Caenorhabditis elegans PhosphoDiEsterase (pde-12)

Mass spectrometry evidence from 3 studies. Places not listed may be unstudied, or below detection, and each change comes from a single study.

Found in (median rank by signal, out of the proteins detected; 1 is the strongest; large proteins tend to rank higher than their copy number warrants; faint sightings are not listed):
- whole animal  no. 3400 of 6000 (1 study)

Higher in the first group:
- whole L1 larvae of Caenorhabditis elegans (wild type N2); UV-B (60 mJ/cm2, 6 h) vs mock treatment: 1.9-fold (n=5)
- whole L1 larvae of Caenorhabditis elegans lin-52(n771) mutants; UV-B (60 mJ/cm2, 6 h) vs mock treatment: 2.1-fold (n=5)
- whole adult Caenorhabditis elegans worms fed E. coli HT115; adult day 12 vs adult day 2, both control RNAi: 3.3-fold (n=5)